**Os10g0181600 (Os10g0181600 protein), Oryza sativa**

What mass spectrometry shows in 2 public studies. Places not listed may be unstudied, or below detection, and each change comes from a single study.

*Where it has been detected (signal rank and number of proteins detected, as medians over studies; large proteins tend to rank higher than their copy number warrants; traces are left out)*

* seedling; #2800 of 4200 (1 study)
* leaf; #4200 of 7500 (1 study)

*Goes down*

* 150 mM NaCl (12 h) vs untreated — leaves of two-week-old hydroponically grown rice plants — 1.9× (n=3)